PBDC1 – Protein PBDC1, Homo sapiens (entries 1 to 271 of 814)

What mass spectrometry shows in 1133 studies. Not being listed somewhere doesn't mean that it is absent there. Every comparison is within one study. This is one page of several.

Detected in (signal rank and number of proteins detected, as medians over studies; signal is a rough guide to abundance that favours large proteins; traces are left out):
- iPSC-derived dopaminergic neurons [#470 of 8800 (1 study)]
- mammary xenograft tumor (Homo sapiens with Mus musculus) [#610 of 8100 (1 study)]
- NT2-D1 cells [#540 of 4800 (1 study)]
- iPSC-derived retinal pigment epithelium [#690 of 7600 (1 study)]
- NT2 cells [#650 of 6100 (2 studies, 450 to 850)]
- HK-2 cells (Homo sapiens with Severe acute respiratory syndrome coronavirus 2) [#600 of 4300 (1 study)]
- MFM223 and MDA-MB-231 cells [#790 of 6900 (1 study)]
- pancreatic cancer cells [#820 of 7000 (2 studies, 730 to 910)]
- microglia [#840 of 7200 (1 study)]
- telencephalic organoids [#780 of 5900 (1 study)]
- NIH:OVCAR-3 cells [#730 of 4900 (1 study)]
- THP-1 macrophages (Homo sapiens with Vaccinia virus) [#910 of 7200 (1 study)]
- stem cell-derived islets [#750 of 4700 (1 study)]
- stem cell-derived cerebral organoids [#820 of 5600 (1 study)]
- MOLM-13 cells [#860 of 5800 (3 studies, 820 to 2200)]
- CHME3 cells [#700 of 3800 (1 study)]
- skin organoid epidermis [#970 of 7100 (1 study)]
- pluripotent stem cells [#890 of 5600 (1 study)]
- cholangiocytes [#1000 of 7500 (1 study)]
- U1 cells (Homo sapiens with Human immunodeficiency virus 1) [#960 of 6400 (1 study)]
- lymphoma cell lines [#1200 of 9100 (1 study)]
- OVCAR-3 cells [#1000 of 7300 (3 studies, 640 to 3300)]
- SW480 cells [#1000 of 6900 (7 studies, 780 to 3000)]
- SNU-C5 cells (Homo sapiens with Escherichia coli) [#1200 of 9100 (1 study)]
- MEL202 R625G-DEG cells [#1100 of 7900 (1 study)]
- SNU-C5 cells [#1100 of 8000 (1 study)]
- leukemic stem/progenitor cells [#1100 of 7800 (1 study)]
- LS1034 cells [#1100 of 7900 (1 study)]
- BEAS-2B cells [#900 of 5100 (2 studies, 820 to 980)]
- iPSC-derived neuronal cells [#1100 of 7600 (1 study)]
- OV81.2 cells [#1100 of 7200 (1 study)]
- H441 cells [#1100 of 7600 (3 studies, 960 to 1800)]
- mobilized peripheral blood CD34+ cells [#1200 of 8300 (1 study)]
- ES-2 cells [#920 of 4800 (1 study)]
- OE19 cells [#760 of 3200 (1 study)]
- EA.hy926 cells [#1200 of 7900 (2 studies)]
- HGEK-16 gingival keratinocytes (Homo sapiens with Aggregatibacter aphrophilus) [#770 of 3300 (1 study)]
- PSN1 cells [#1300 of 8900 (1 study)]
- embryoid bodies [#1100 of 7200 (1 study)]
- CD4+CCR6+ T cells [#950 of 5000 (1 study)]
- NCI-H1975 cells [#1200 of 7900 (1 study)]
- A2780 cells [#1100 of 6100 (4 studies, 820 to 1600)]
- EGI-1 cells [#1000 of 5800 (1 study)]
- 1321N1 cells [#1400 of 11000 (1 study)]
- SW480 and SW620 cells [#830 of 3700 (1 study)]
- AC16 cells (Homo sapiens with Severe acute respiratory syndrome coronavirus 2) [#910 of 4400 (1 study)]
- GP2d cells [#1100 of 6200 (1 study)]
- induced neurons [#1100 of 5900 (5 studies, 900 to 1900)]
- jejunal enterocytes [#1100 of 6200 (1 study)]
- HGEK-16 gingival keratinocytes (Homo sapiens with Aggregatibacter aphrophilus with Aggregatibacter actinomycetemcomitans) [#800 of 3300 (1 study)]
- HT-29 cells [#1200 of 7500 (5 studies, 980 to 1900)]
- jejunal mucosa [#1100 of 6400 (1 study)]
- intestinal organoid monolayers (Homo sapiens with microbial community) [#1100 of 6300 (1 study)]
- Flp-In T-REx 293 cells [#1300 of 8300 (1 study)]
- 1BR3-hTERT cells [#1200 of 7400 (1 study)]
- HGEK-16 gingival keratinocytes (Homo sapiens with Aggregatibacter actinomycetemcomitans) [#820 of 3300 (1 study)]
- ChiPS4 cells [#880 of 3900 (1 study)]
- HAP1 cells [#1200 of 7000 (12 studies, middle half 930 to 1700)]
- kidney tubular epithelial cells [#1400 of 9200 (1 study)]
- SK-MEL-2 cells [#1200 of 6600 (1 study)]
- HUVEC-CS cells [#1100 of 5900 (1 study)]
- induced pluripotent stem cells [#1200 of 7200 (19 studies, middle half 890 to 1600)]
- HGEK-16 gingival keratinocytes [#820 of 3100 (1 study)]
- MIA PaCa-2 cells [#1100 of 5200 (12 studies, middle half 860 to 1200)]
- neural progenitor cells [#1200 of 6500 (4 studies, 790 to 1800)]
- KBM-7 cells [#1300 of 7500 (1 study)]
- BLM cells [#1300 of 7700 (1 study)]
- epidermis of skin equivalent [#910 of 3700 (1 study)]
- double-positive cells [#1100 of 5800 (1 study)]
- SNU-423 cells [#1200 of 6600 (1 study)]
- H9 embryonic stem cells [#1000 of 4600 (1 study)]
- BT-474 cells [#1200 of 5800 (4 studies, 960 to 1800)]
- glioma stem cells [#1400 of 8500 (2 studies, 1200 to 1700)]
- CaOV3 cells [#1100 of 5000 (1 study)]
- HCT-15 cells [#1200 of 5900 (2 studies, 450 to 1900)]
- OVSAHO cells [#1100 of 5000 (1 study)]
- A431 cells [#1400 of 7900 (3 studies, 910 to 1800)]
- MCF7 and T47D cells [#1400 of 7400 (1 study)]
- H1299 cells [#1400 of 7300 (3 studies, 700 to 1400)]
- MDA-MB-231-LM2 cells [#1200 of 5600 (1 study)]
- iPSC-derived midbrain dopaminergic neurons [#1300 of 6800 (2 studies, 1000 to 1600)]
- neurons [#1200 of 5800 (1 study)]
- Kasumi-1 cells [#1100 of 4500 (3 studies, 1000 to 1900)]
- pancreas [#1300 of 6200 (3 studies, 360 to 1600)]
- SW620 cells [#1300 of 6500 (5 studies, 660 to 1600)]
- LM2 cells [#1400 of 7400 (1 study)]
- MV4-11 cells [#1300 of 6300 (6 studies, 1000 to 2100)]
- SK-N-SH cells (Homo sapiens with Severe acute respiratory syndrome coronavirus 2) [#1100 of 4600 (1 study)]
- NCI-H660 cells [#1600 of 9500 (1 study)]
- Panc-1 cells [#1300 of 5900 (7 studies, 920 to 1700)]
- iPSC-derived cardiomyocyte differentiation culture [#1100 of 4400 (1 study)]
- limbal epithelial stem cells [#1100 of 4100 (1 study)]
- SW1463 cells [#1500 of 8600 (1 study)]
- NCI-H23 cells [#1200 of 5400 (2 studies, 640 to 1800)]
- A549 cells (Homo sapiens with Influenza B virus) [#1200 of 5300 (1 study)]
- saliva [#470 of 770 (1 study)]
- LNCaP cells [#1300 of 6000 (7 studies, 1200 to 1800)]
- iPSC-derived astrocytes (Homo sapiens with JC polyomavirus) [#1500 of 7600 (1 study)]
- urothelial cells [#1500 of 7500 (1 study)]
- SK-MEL-147 cells [#1500 of 8000 (1 study)]
- pancreatic cancer cell lines [#1000 of 3500 (1 study)]
- embryonic stem cells [#1400 of 7100 (6 studies, 360 to 1900)]
- LPS141 cells [#1400 of 6600 (1 study)]
- B-ALL cells [#730 of 1800 (1 study)]
- OVCAR-8 cells [#1400 of 6300 (2 studies, 1300 to 1400)]
- GAMG cells [#1400 of 7000 (2 studies, 1000 to 1900)]
- iPSC-derived neural cells [#1600 of 8300 (1 study)]
- lung adenocarcinoma cells [#1500 of 7100 (2 studies, 1300 to 1600)]
- teratoma [#1000 of 3400 (1 study)]
- U937 cells [#1300 of 5400 (6 studies, 990 to 1700)]
- AC16 cells [#1400 of 6500 (2 studies, 1200 to 1600)]
- iPSC-derived midbrain progenitor cells [#1400 of 6700 (1 study)]
- NB1 cells [#1600 of 8300 (2 studies, 980 to 2200)]
- mammary epithelial and breast cancer cell lines [#1100 of 4300 (1 study)]
- U251 cells [#1300 of 5400 (3 studies, 1300 to 1700)]
- prostate cancer organoids [#1500 of 7100 (1 study)]
- NCI-H1568 cells [#1500 of 7200 (1 study)]
- Flp-In 293 cells [#1500 of 7700 (1 study)]
- pancreatic duct-like organoids [#1300 of 5200 (2 studies, 1200 to 1300)]
- HEK293A cells [#1200 of 4400 (1 study)]
- hTERT RPE-1 cells [#1500 of 7100 (3 studies, 1400 to 2000)]
- urothelial cells (Homo sapiens with BK polyomavirus) [#1500 of 7500 (1 study)]
- MDA-MB-436 cells [#720 of 1600 (1 study)]
- RCC4 cells [#1400 of 6300 (1 study)]
- A549 cells (Homo sapiens with Severe acute respiratory syndrome coronavirus 2) [#1100 of 4100 (4 studies, 940 to 2300)]
- dermal microvascular endothelial cells [#1500 of 6700 (2 studies, 820 to 2100)]
- BT40 cells [#1200 of 4600 (1 study)]
- iPSC-derived macrophages [#1200 of 4500 (4 studies, 610 to 4000)]
- brain organoids (Homo sapiens with Oropouche virus) [#1300 of 5200 (1 study)]
- aortic smooth muscle cells [#1300 of 5300 (1 study)]
- A549 cells (Homo sapiens with Influenza A virus) [#1500 of 7100 (4 studies, 990 to 1600)]
- HEK293 Flp-In cells [#1700 of 8400 (1 study)]
- hESC-derived organoids [#1500 of 7200 (1 study)]
- liver metastasis [#1500 of 7000 (1 study)]
- peripheral blood mononuclear cells [#1400 of 5900 (5 studies, 920 to 2500)]
- intrahepatic cholangiocarcinoma cell lines [#950 of 2700 (1 study)]
- ovarian clear cell carcinoma cells [#1400 of 6100 (1 study)]
- HFFF2 cells (Homo sapiens with Human betaherpesvirus 5) [#1500 of 6800 (1 study)]
- MDA-MB-415 cells [#1200 of 4000 (1 study)]
- Mast97 cells [#1700 of 8700 (1 study)]
- BxPC-3 cells [#1100 of 3300 (3 studies, 1100 to 1400)]
- LN-229 cells [#1000 of 2900 (1 study)]
- pericytes (Homo sapiens with Severe acute respiratory syndrome coronavirus 2) [#1500 of 6500 (1 study)]
- CD4+ T cells [#1400 of 5200 (4 studies, 990 to 3700)]
- T-ALL cells [#1600 of 7500 (1 study)]
- luminal progenitor cells [#1500 of 5800 (1 study)]
- cancer cell lines [#1600 of 6900 (2 studies, 1500 to 1700)]
- AsPC-1 cells [#1200 of 4000 (3 studies, 730 to 1300)]
- BJ-5ta cells [#1500 of 6400 (1 study)]
- brain endothelial cells [#1800 of 8500 (1 study)]
- CD8+ T cells [#980 of 2600 (3 studies, 700 to 1500)]
- PC-3 cells [#1500 of 5800 (8 studies, middle half 1000 to 1600)]
- VL-17A cells [#1500 of 6100 (1 study)]
- HEK293T cells (Homo sapiens with Severe acute respiratory syndrome coronavirus 2) [#1400 of 5200 (1 study)]
- memory T cells [#1400 of 5500 (1 study)]
- lentoid bodies [#1800 of 8700 (1 study)]
- hCMEC/D3 cells [#1400 of 5500 (2 studies, 1200 to 1700)]
- tear fluid [#1100 of 3100 (4 studies, 520 to 1100)]
- 293T cells (Homo sapiens with Severe acute respiratory syndrome coronavirus 2) [#1700 of 7600 (1 study)]
- Merkel cell carcinoma xenograft tumor (Homo sapiens with Mus musculus) [#2000 of 11000 (1 study)]
- Panc 10.05 cells [#1500 of 5500 (1 study)]
- pancreatic stellate cells [#1000 of 2800 (2 studies, 440 to 1600)]
- HEK293 cells [#1500 of 6000 (47 studies, middle half 1200 to 2000)]
- monocyte-derived macrophages [#1300 of 4300 (9 studies, middle half 920 to 1500)]
- naive T cells [#1400 of 5400 (1 study)]
- exocrine pancreas [#1500 of 5800 (2 studies, 1400 to 1600)]
- renal proximal tubular epithelial cells (Homo sapiens with BK polyomavirus) [#1700 of 7500 (1 study)]
- mesangial cells [#1600 of 6800 (1 study)]
- umbilical vein endothelial cells [#1400 of 5400 (5 studies, 810 to 1700)]
- pericytes (Homo sapiens with Human immunodeficiency virus 1 with Severe acute respiratory syndrome coronavirus 2) [#1600 of 6500 (1 study)]
- T24 cells [#1500 of 5700 (3 studies, 1000 to 1500)]
- BeWo b30 cells [#1300 of 4000 (1 study)]
- MDA-MB-231 cells [#1400 of 4700 (35 studies, middle half 1100 to 1700)]
- colorectal cancer organoids [#1600 of 6200 (3 studies, 920 to 3500)]
- THP-1 macrophages [#1300 of 4000 (10 studies, middle half 1000 to 1600)]
- metastatic pancreatic ductal adenocarcinoma tumor [#1700 of 7000 (1 study)]
- WPMY-1 cells [#1100 of 3100 (1 study)]
- cardiac endothelial cells [#1800 of 8400 (1 study)]
- HL-60 cells [#1500 of 5500 (4 studies, 970 to 3000)]
- HMEC-1 cells [#1200 of 3300 (1 study)]
- A549 cells [#1600 of 6300 (27 studies, middle half 1300 to 1800)]
- LP-1 cells [#1800 of 8100 (1 study)]
- BT-549 cells [#1500 of 5900 (4 studies, 1200 to 2100)]
- choroid plexus organoids [#1600 of 6300 (1 study)]
- A549 cells (Homo sapiens with Simian adenovirus Y25 with Severe acute respiratory syndrome coronavirus 2) [#1600 of 6400 (1 study)]
- renal proximal tubular epithelial cells [#1800 of 7500 (1 study)]
- MAST109 cells [#1900 of 8700 (1 study)]
- coronary artery smooth muscle cells [#1200 of 3600 (2 studies, 1200 to 1300)]
- 22Rv1 cells [#1500 of 5600 (6 studies, 870 to 1800)]
- glioblastoma cells [#1700 of 7200 (3 studies, 1700 to 2200)]
- HMy2.C1R cells [#1800 of 7700 (1 study)]
- cortical organoids [#1400 of 4900 (4 studies, 580 to 2500)]
- UM-UC-3 cells [#1300 of 4100 (2 studies, 1200 to 1400)]
- SNU-387 cells [#1600 of 6300 (2 studies, 1100 to 2100)]
- colon cancer cells [#1600 of 6100 (1 study)]
- HFFF-TERT fibroblasts [#1700 of 6900 (2 studies, 1300 to 2100)]
- TEX cells [#1700 of 6800 (1 study)]
- gingival crevicular fluid (Homo sapiens with microbial community) [#1000 of 2500 (1 study)]
- HCCLM3 cells [#1600 of 5800 (1 study)]
- HEK293T cells [#1500 of 5400 (44 studies, middle half 960 to 1900)]
- olfactory neuroepithelial cells [#1100 of 2900 (1 study)]
- Calu-3 cells [#1800 of 7400 (2 studies, 1200 to 2400)]
- LN-18 cells [#980 of 2300 (1 study)]
- IGROV1 cells [#1500 of 5200 (1 study)]
- KURAMOCHI cells [#1500 of 5100 (1 study)]
- jejunal enteroids [#1700 of 6700 (1 study)]
- colorectal adenoma [#1500 of 5200 (2 studies, 1400 to 1600)]
- Caco-2 cells (Homo sapiens with Severe acute respiratory syndrome coronavirus 2) [#1500 of 5100 (4 studies, 730 to 2100)]
- Ishikawa cells [#1500 of 5400 (2 studies, 1200 to 1900)]
- HBEC3-KT cells [#1400 of 4600 (1 study)]
- iPS cells [#1300 of 3800 (4 studies, 690 to 1600)]
- HFF-1 cells [#1500 of 5400 (3 studies, 1400 to 1900)]
- U2OS cells [#1700 of 6400 (15 studies, middle half 1300 to 2200)]
- DAOY cells [#1600 of 5900 (2 studies, 1300 to 1900)]
- liver endothelial cells [#1900 of 8400 (1 study)]
- SUM159PT cells [#1600 of 5600 (5 studies, 640 to 3100)]
- 293T cells [#1500 of 5400 (2 studies, 1400 to 1700)]
- cerebral organoids [#1600 of 5700 (8 studies, middle half 1200 to 1800)]
- RKO cells [#1600 of 5600 (8 studies, middle half 1100 to 1900)]
- DU145 cells [#1700 of 6200 (2 studies, 1600 to 1800)]
- U-87 MG cells [#1800 of 7400 (3 studies, 1500 to 2200)]
- 143B cells [#1400 of 4500 (1 study)]
- metastatic tumor [#970 of 2100 (1 study)]
- cartilage chondrocytes [#1200 of 3100 (1 study)]
- LS180 cells [#2200 of 11000 (1 study)]
- OMM2.5 cells [#1200 of 3400 (1 study)]
- HFFF-TERT fibroblasts (Homo sapiens with Vaccinia virus) [#1800 of 6900 (2 studies, 1300 to 2200)]
- NCH82 cells [#1100 of 2600 (1 study)]
- A375 cells [#1700 of 5900 (14 studies, middle half 1300 to 1900)]
- Calu-3 cells (Homo sapiens with Severe acute respiratory syndrome coronavirus 2) [#1900 of 7400 (4 studies, 1300 to 2300)]
- A375R cells [#1600 of 5600 (1 study)]
- JeKo-1 cells [#1600 of 5500 (1 study)]
- endothelial colony forming cells [#2000 of 8300 (1 study)]
- SK-OV-3 cells [#1400 of 3900 (5 studies, 640 to 2600)]
- HD-MB03 cells [#1400 of 4300 (2 studies, 1200 to 1700)]
- A549-ACE2 cells [#1600 of 5700 (3 studies, 1600 to 2800)]
- MCF10A cells [#1700 of 6000 (8 studies, middle half 1500 to 1900)]
- SK-MEL-28 cells [#2300 of 11000 (1 study)]
- A549-ACE2 cells (Homo sapiens with Severe acute respiratory syndrome coronavirus 2) [#1600 of 5700 (3 studies, 1500 to 2900)]
- PC-3 and PC-3M cells [#1100 of 2600 (1 study)]
- adipose tissue mast cells [#1200 of 3000 (1 study)]
- T2 cells [#1500 of 4700 (1 study)]
- aortic endothelial cells [#1700 of 6100 (2 studies, 1700 to 1800)]
- SQ20B cells [#1300 of 3200 (1 study)]
- stratum corneum [#1300 of 3500 (1 study)]
- LNCaP AI cells [#1800 of 6700 (1 study)]
- cardiac organoids [#1600 of 5200 (2 studies, 1500 to 1700)]
- low-grade serous ovarian carcinoma cell lines [#1600 of 5500 (1 study)]
- differentiated neural progenitor cells [#1700 of 5900 (1 study)]
- OPM-2 cells [#2000 of 8100 (1 study)]
- Caco-2 cells [#1600 of 4900 (6 studies, 1100 to 1900)]
- RPE1 cells [#1500 of 4600 (3 studies, 1400 to 1700)]
- HaCaT cells [#1600 of 4900 (6 studies, 900 to 2000)]
- PANC-1 and stellate cell co-culture [#1000 of 2200 (1 study)]
- fibroblasts (Homo sapiens with Murine respirovirus) [#1900 of 7300 (1 study)]
- iPSC-derived cardioids [#1500 of 4600 (1 study)]
- MCF-7 cells [#1500 of 4600 (30 studies, middle half 1200 to 2100)]
- lung endothelial cells [#2100 of 8500 (1 study)]
- keratinocytes [#1500 of 4200 (5 studies, 680 to 2000)]
- HFFF2 cells [#1900 of 6700 (1 study)]
- SKOV3-IP1 cells [#1800 of 6300 (1 study)]
- differentiated neurons [#1300 of 3200 (1 study)]
- N/TERT keratinocytes [#1600 of 4700 (1 study)]
- OKF6/TERT1 cells [#1500 of 4100 (1 study)]
- iPSC-derived neurons [#1900 of 6800 (6 studies, 950 to 4700)]
- neural stem cells [#2100 of 8400 (2 studies, 1200 to 3000)]
- MOLT-4 cells [#1700 of 5600 (2 studies, 1600 to 1900)]
- skin mast cells [#1200 of 2900 (1 study)]
- SET-2 cells [#1800 of 5900 (1 study)]
- SCC13 cells [#1500 of 4400 (1 study)]
- hepatic progenitor cells [#1300 of 3400 (1 study)]